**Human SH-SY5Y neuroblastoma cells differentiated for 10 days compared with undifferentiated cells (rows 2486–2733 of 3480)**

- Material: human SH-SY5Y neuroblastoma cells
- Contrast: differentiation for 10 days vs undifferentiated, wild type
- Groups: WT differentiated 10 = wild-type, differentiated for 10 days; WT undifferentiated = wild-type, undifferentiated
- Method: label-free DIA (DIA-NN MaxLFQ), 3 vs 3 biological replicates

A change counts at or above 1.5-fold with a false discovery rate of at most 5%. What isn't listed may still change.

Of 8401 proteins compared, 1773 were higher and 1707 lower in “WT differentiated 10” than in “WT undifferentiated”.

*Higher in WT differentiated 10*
gene	protein	fold change	consistent replicates
ANKRD34A	Ankyrin repeat domain-containing protein 34A	1.8x	3/3
MCUR1	Mitochondrial calcium uniporter regulator 1	1.8x	3/3
PIGS	GPI-anchor transamidase component PIGS	1.8x	3/3
SARS2	Serine--tRNA ligase, mitochondrial	1.8x	3/3
BBS9	Protein PTHB1	1.8x	3/3
SEC62	Translocation protein SEC62	1.8x	3/3
SLC25A44	Solute carrier family 25 member 44	1.8x	3/3
EPHA2	Ephrin type-A receptor 2	1.7x	3/3
ACY1	Aminoacylase-1	1.7x	3/3
HDGFL3	Hepatoma-derived growth factor-related protein 3	1.7x	3/3
TK2	Thymidine kinase 2, mitochondrial	1.7x	3/3
EXD2	Exonuclease 3'-5' domain-containing protein 2	1.7x	3/3
PRAF2	PRA1 family protein 2	1.7x	3/3
LRPAP1	Alpha-2-macroglobulin receptor-associated protein	1.7x	3/3
MTFR1L	Mitochondrial fission regulator 1-like	1.7x	3/3
TBC1D7	TBC1 domain family member 7	1.7x	3/3
NBEA	Neurobeachin	1.7x	3/3
SLC27A4	Long-chain fatty acid transport protein 4	1.7x	3/3
IDH3B	Isocitrate dehydrogenase [NAD] subunit beta, mitochondrial	1.7x	3/3
SPATA20	Spermatogenesis-associated protein 20	1.7x	3/3
PTDSS1	Phosphatidylserine synthase 1	1.7x	3/3
ERAP1	Endoplasmic reticulum aminopeptidase 1	1.7x	3/3
CDC42EP1	Cdc42 effector protein 1	1.7x	3/3
NOTCH2	Neurogenic locus notch homolog protein 2	1.7x	3/3
IMMT	MICOS complex subunit MIC60	1.7x	3/3
MINDY3	Ubiquitin carboxyl-terminal hydrolase MINDY-3	1.7x	3/3
ERO1B	ERO1-like protein beta	1.7x	3/3
NFS1	Cysteine desulfurase	1.7x	3/3
MAN2C1	Alpha-mannosidase 2C1	1.7x	3/3
ADD1	Alpha-adducin	1.7x	3/3
GINM1	Glycoprotein integral membrane protein 1	1.7x	3/3
IARS2	Isoleucine--tRNA ligase, mitochondrial	1.7x	3/3
NIT2	Omega-amidase NIT2	1.7x	3/3
LRRC8B	Volume-regulated anion channel subunit LRRC8B	1.7x	3/3
HGSNAT	Heparan-alpha-glucosaminide N-acetyltransferase	1.7x	3/3
GRK5	G protein-coupled receptor kinase 5	1.7x	3/3
GCLC	Glutamate--cysteine ligase catalytic subunit	1.7x	3/3
SIRPA	Tyrosine-protein phosphatase non-receptor type substrate 1	1.7x	3/3
FAM117B	Protein FAM117B	1.7x	3/3
TCAIM	T-cell activation inhibitor, mitochondrial	1.7x	3/3
EPHB2	Ephrin type-B receptor 2	1.7x	3/3
STARD3	StAR-related lipid transfer protein 3	1.7x	3/3
HOXD9	Homeobox protein Hox-D9	1.7x	3/3
TATDN1	Deoxyribonuclease TATDN1	1.7x	3/3
RAB11FIP2	Rab11 family-interacting protein 2	1.7x	3/3
DPCD	Protein DPCD	1.7x	3/3
TGOLN2	Trans-Golgi network integral membrane protein 2	1.7x	3/3
SPECC1	Cytospin-B	1.7x	3/3
AGPS	Alkyldihydroxyacetonephosphate synthase, peroxisomal	1.7x	3/3
PRKG1	cGMP-dependent protein kinase 1	1.7x	3/3
SCP2	Sterol carrier protein 2	1.7x	3/3
PRDX4	Peroxiredoxin-4	1.7x	3/3
MRPL53	Large ribosomal subunit protein mL53	1.7x	3/3
PPP1R9A	Neurabin-1	1.7x	3/3
CARS1	Cysteine--tRNA ligase, cytoplasmic	1.7x	3/3
SLC23A2	Solute carrier family 23 member 2	1.7x	3/3
SHFL	Shiftless antiviral inhibitor of ribosomal frameshifting protein	1.7x	3/3
ERLIN2	Erlin-2	1.7x	3/3
FBXL15	F-box/LRR-repeat protein 15	1.7x	3/3
TBC1D4	TBC1 domain family member 4	1.7x	3/3
COX10	Protoheme IX farnesyltransferase, mitochondrial	1.7x	3/3
MAPK11	Mitogen-activated protein kinase 11	1.7x	3/3
LDAF1	Lipid droplet assembly factor 1	1.7x	3/3
MRS2	Magnesium transporter MRS2 homolog, mitochondrial	1.7x	3/3
CA12	Carbonic anhydrase 12	1.7x	3/3
ACOT1	Acyl-coenzyme A thioesterase 1	1.7x	3/3
GMIP	GEM-interacting protein	1.7x	3/3
CHDH	Choline dehydrogenase, mitochondrial	1.7x	3/3
FCSK	L-fucose kinase	1.7x	3/3
CMC1	COX assembly mitochondrial protein homolog	1.7x	3/3
MAPKBP1	Mitogen-activated protein kinase-binding protein 1	1.7x	3/3
SH3D19	SH3 domain-containing protein 19	1.7x	3/3
DCUN1D3	DCN1-like protein 3	1.7x	3/3
PTPN1	Tyrosine-protein phosphatase non-receptor type 1	1.7x	3/3
SSH3	Protein phosphatase Slingshot homolog 3	1.7x	3/3
TEX264	Testis-expressed protein 264	1.7x	3/3
TRADD	Tumor necrosis factor receptor type 1-associated DEATH domain protein	1.7x	3/3
CBR4	3-oxoacyl-[acyl-carrier-protein] reductase	1.7x	3/3
RAB22A	Ras-related protein Rab-22A	1.7x	3/3
SEMA4B	Semaphorin-4B	1.7x	3/3
TIMM21	Mitochondrial import inner membrane translocase subunit Tim21	1.7x	3/3
VWA8	von Willebrand factor A domain-containing protein 8	1.7x	3/3
WDR19	WD repeat-containing protein 19	1.7x	3/3
RAB3IP	Rab-3A-interacting protein	1.7x	3/3
SH3BP5	SH3 domain-binding protein 5	1.7x	3/3
RAB6B	Ras-related protein Rab-6B	1.7x	3/3
ABHD12	Lysophosphatidylserine lipase ABHD12	1.7x	3/3
DNAJA3	DnaJ homolog subfamily A member 3, mitochondrial	1.7x	3/3
GNPTG	N-acetylglucosamine-1-phosphotransferase subunit gamma	1.7x	3/3
PIP4K2C	Phosphatidylinositol 5-phosphate 4-kinase type-2 gamma	1.7x	3/3
ODR4	Protein odr-4 homolog	1.7x	3/3
PLXNA3	Plexin-A3	1.7x	3/3
CYB5D2	Neuferricin	1.7x	3/3
ARHGEF10L	Rho guanine nucleotide exchange factor 10-like protein	1.7x	3/3
GALE	UDP-glucose 4-epimerase	1.7x	3/3
TUFM	Elongation factor Tu, mitochondrial	1.7x	3/3
NUDT6	Nucleoside diphosphate-linked moiety X motif 6	1.7x	3/3
PTGR1	Prostaglandin reductase 1	1.7x	3/3
RRAGC	Ras-related GTP-binding protein C	1.7x	3/3
ETHE1	Persulfide dioxygenase ETHE1, mitochondrial	1.7x	3/3
CNPY4	Protein canopy homolog 4	1.7x	3/3
PSMB2	Proteasome subunit beta type-2	1.7x	3/3
ADAM19	Disintegrin and metalloproteinase domain-containing protein 19	1.7x	3/3
TXNRD3	Thioredoxin reductase 3	1.7x	3/3
FN3K	Fructosamine-3-kinase	1.7x	3/3
IQCE	IQ domain-containing protein E	1.7x	3/3
FARP2	FERM, ARHGEF and pleckstrin domain-containing protein 2	1.7x	3/3
CD63	CD63 antigen	1.7x	3/3
TBKBP1	TANK-binding kinase 1-binding protein 1	1.7x	3/3
MECP2	Methyl-CpG-binding protein 2	1.7x	3/3
COX16	Cytochrome c oxidase assembly protein COX16 homolog, mitochondrial	1.7x	3/3
ATP2B1	Plasma membrane calcium-transporting ATPase 1	1.7x	3/3
CISD3	CDGSH iron-sulfur domain-containing protein 3, mitochondrial	1.7x	3/3
SHMT2	Serine hydroxymethyltransferase, mitochondrial	1.7x	3/3
HPSE	Heparanase	1.7x	3/3
DPP3	Dipeptidyl peptidase 3	1.7x	3/3
MTAP	S-methyl-5'-thioadenosine phosphorylase	1.7x	3/3
MAPDA	N6-Methyl-AMP deaminase	1.7x	3/3
LONRF2	LON peptidase N-terminal domain and RING finger protein 2	1.7x	3/3
AADAT	Kynurenine/alpha-aminoadipate aminotransferase, mitochondrial	1.7x	3/3
MRPL46	Large ribosomal subunit protein mL46	1.7x	3/3
CMC2	COX assembly mitochondrial protein 2 homolog	1.7x	3/3
PMPCA	Mitochondrial-processing peptidase subunit alpha	1.7x	3/3
LCMT1	Leucine carboxyl methyltransferase 1	1.7x	3/3

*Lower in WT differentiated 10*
gene	description	fold change	consistent replicates
STRIP2	Striatin-interacting protein 2	1.7x	3/3
KDM5C	Lysine-specific demethylase 5C	1.7x	3/3
NDUFA7	NADH dehydrogenase [ubiquinone] 1 alpha subcomplex subunit 7	1.7x	3/3
KHDRBS3	KH domain-containing, RNA-binding, signal transduction-associated protein 3	1.7x	3/3
DGKD	Diacylglycerol kinase delta	1.7x	3/3
ARID2	AT-rich interactive domain-containing protein 2	1.7x	3/3
GEMIN4	Gem-associated protein 4	1.7x	3/3
HSP90AA1	Heat shock protein HSP 90-alpha	1.7x	3/3
FBXO17	F-box only protein 17	1.7x	3/3
INHBA	Inhibin beta A chain	1.7x	3/3
KIN	DNA/RNA-binding protein KIN17	1.7x	3/3
EEF1AKMT2	EEF1A lysine methyltransferase 2	1.7x	3/3
CWF19L1	CWF19-like protein 1	1.7x	3/3
TDP2	Tyrosyl-DNA phosphodiesterase 2	1.7x	3/3
DNAJC7	DnaJ homolog subfamily C member 7	1.7x	3/3
SP1	Transcription factor Sp1	1.7x	3/3
ALDOC	Fructose-bisphosphate aldolase C	1.7x	3/3
EXOSC8	Exosome complex component RRP43	1.7x	3/3
PPIL4	Peptidyl-prolyl cis-trans isomerase-like 4	1.7x	3/3
CCDC71	Coiled-coil domain-containing protein 71	1.7x	3/3
ARAP3	Arf-GAP with Rho-GAP domain, ANK repeat and PH domain-containing protein 3	1.7x	3/3
SDE2	Splicing regulator SDE2	1.7x	3/3
NRDC	Nardilysin	1.7x	3/3
CRNKL1	Crooked neck-like protein 1	1.7x	3/3
DHX40	Probable ATP-dependent RNA helicase DHX40	1.7x	3/3
REXO1	RNA exonuclease 1 homolog	1.7x	3/3
TRRAP	Transformation/transcription domain-associated protein	1.7x	3/3
TMF1	TATA element modulatory factor	1.7x	3/3
ARID4B	AT-rich interactive domain-containing protein 4B	1.7x	3/3
ZBTB33	Transcriptional regulator Kaiso	1.7x	3/3
ZNF143	Zinc finger protein 143	1.7x	3/3
COBLL1	Cordon-bleu protein-like 1	1.7x	3/3
DYNC2I2	Cytoplasmic dynein 2 intermediate chain 2	1.7x	3/3
CCDC85B	Coiled-coil domain-containing protein 85B	1.7x	3/3
GUCY1A1	Guanylate cyclase soluble subunit alpha-1	1.7x	3/3
C2CD3	C2 domain-containing protein 3	1.7x	3/3
CHD1L	Chromodomain-helicase-DNA-binding protein 1-like	1.7x	3/3
ADSS2	Adenylosuccinate synthetase isozyme 2	1.7x	3/3
DCAF1	DDB1- and CUL4-associated factor 1	1.7x	3/3
BUB3	Mitotic checkpoint protein BUB3	1.7x	3/3
PODXL	Podocalyxin	1.7x	3/3
LIMD1	LIM domain-containing protein 1	1.7x	3/3
KIAA1586	E3 SUMO-protein ligase KIAA1586	1.7x	2/2
WDR45	WD repeat domain phosphoinositide-interacting protein 4	1.7x	3/3
SRSF9	Serine/arginine-rich splicing factor 9	1.7x	3/3
SETD2	Histone-lysine N-methyltransferase SETD2	1.7x	3/3
SEC24D	Protein transport protein Sec24D	1.7x	3/3
EXOSC4	Exosome complex component RRP41	1.7x	3/3
CACNB3	Voltage-dependent L-type calcium channel subunit beta-3	1.7x	3/3
ZBTB4	Zinc finger and BTB domain-containing protein 4	1.7x	3/3
UCK1	Uridine-cytidine kinase 1	1.7x	3/3
PAG1	Phosphoprotein associated with glycosphingolipid-enriched microdomains 1	1.7x	3/3
SIMC1	SUMO-interacting motif-containing protein 1	1.7x	2/2
CALD1	Caldesmon	1.7x	3/3
SNAPC4	snRNA-activating protein complex subunit 4	1.7x	3/3
BPTF	Nucleosome-remodeling factor subunit BPTF	1.7x	3/3
FAM161A	Protein FAM161A	1.7x	2/2
ADCY3	Adenylate cyclase type 3	1.7x	3/3
QSER1	Glutamine and serine-rich protein 1	1.7x	3/3
IQGAP1	Ras GTPase-activating-like protein IQGAP1	1.7x	3/3
KLHL42	Kelch-like protein 42	1.7x	3/3
LGMN	Legumain	1.7x	3/3
KANK2	KN motif and ankyrin repeat domain-containing protein 2	1.7x	3/3
EMSY	BRCA2-interacting transcriptional repressor EMSY	1.7x	3/3
FARP1	FERM, ARHGEF and pleckstrin domain-containing protein 1	1.7x	3/3
NUP153	Nuclear pore complex protein Nup153	1.7x	3/3
RBM23	Probable RNA-binding protein 23	1.7x	3/3
SLC19A1	Reduced folate transporter	1.7x	3/3
SUPT5H	Transcription elongation factor SPT5	1.7x	3/3
ZNF121	Zinc finger protein 121	1.7x	3/3
JUP	Junction plakoglobin	1.7x	3/3
ZFAND5	AN1-type zinc finger protein 5	1.6x	3/3
ARSK	Arylsulfatase K	1.6x	3/3
CTBP2	C-terminal-binding protein 2	1.6x	3/3
SMYD4	Protein-lysine N-methyltransferase SMYD4	1.6x	3/3
BTBD1	BTB/POZ domain-containing protein 1	1.6x	3/3
GON4L	GON-4-like protein	1.6x	3/3
GPANK1	G patch domain and ankyrin repeat-containing protein 1	1.6x	3/3
PHAX	Phosphorylated adapter RNA export protein	1.6x	3/3
EHMT1	Histone-lysine N-methyltransferase EHMT1	1.6x	3/3
ACTR8	Actin-related protein 8	1.6x	3/3
PUS7	Pseudouridylate synthase 7 homolog	1.6x	3/3
STRBP	Spermatid perinuclear RNA-binding protein	1.6x	3/3
PDCL3	Phosducin-like protein 3	1.6x	3/3
ZBTB21	Zinc finger and BTB domain-containing protein 21	1.6x	3/3
CHSY1	Chondroitin sulfate synthase 1	1.6x	3/3
UVSSA	UV-stimulated scaffold protein A	1.6x	3/3
TRNAU1AP	tRNA selenocysteine 1-associated protein 1	1.6x	3/3
CYTH2	Cytohesin-2	1.6x	3/3
CBFA2T2	Protein CBFA2T2	1.6x	3/3
PRKCD	Protein kinase C delta type	1.6x	3/3
ELAC2	Zinc phosphodiesterase ELAC protein 2	1.6x	3/3
YY1	Transcriptional repressor protein YY1	1.6x	3/3
RELL1	RELT-like protein 1	1.6x	3/3
DHX30	ATP-dependent RNA helicase DHX30	1.6x	3/3
KDM2B	Lysine-specific demethylase 2B	1.6x	3/3
IPO5	Importin-5	1.6x	3/3
SLC2A1	Solute carrier family 2, facilitated glucose transporter member 1	1.6x	3/3
ANAPC10	Anaphase-promoting complex subunit 10	1.6x	3/3
LRRFIP1	Leucine-rich repeat flightless-interacting protein 1	1.6x	3/3
SCAF11	Protein SCAF11	1.6x	3/3
DNAJC18	DnaJ homolog subfamily C member 18	1.6x	2/2
ZBTB14	Zinc finger and BTB domain-containing protein 14	1.6x	2/2
EIF5A	Eukaryotic translation initiation factor 5A-1	1.6x	3/3
TAF9B	Transcription initiation factor TFIID subunit 9B	1.6x	3/3
ZNF24	Zinc finger protein 24	1.6x	3/3
SNUPN	Snurportin-1	1.6x	3/3
NOB1	RNA-binding protein NOB1	1.6x	3/3
CTIF	CBP80/20-dependent translation initiation factor	1.6x	3/3
NT5DC2	5'-nucleotidase domain-containing protein 2	1.6x	3/3
GTF3C5	General transcription factor 3C polypeptide 5	1.6x	3/3
SUMO1	Small ubiquitin-related modifier 1	1.6x	3/3
NDUFA10	NADH dehydrogenase [ubiquinone] 1 alpha subcomplex subunit 10, mitochondrial	1.6x	3/3
UBR5	E3 ubiquitin-protein ligase UBR5	1.6x	3/3
ADI1	Acireductone dioxygenase	1.6x	3/3
PIAS2	E3 SUMO-protein ligase PIAS2	1.6x	3/3
NOM1	Nucleolar MIF4G domain-containing protein 1	1.6x	3/3
KLHDC2	Kelch domain-containing protein 2	1.6x	3/3
PHC3	Polyhomeotic-like protein 3	1.6x	3/3
SUGT1	Protein SGT1 homolog	1.6x	3/3
R3HDM1	R3H domain-containing protein 1	1.6x	3/3
TUBB6	Tubulin beta-6 chain	1.6x	3/3
RRP36	Ribosomal RNA processing protein 36 homolog	1.6x	3/3
ZYG11B	Protein zyg-11 homolog B	1.6x	3/3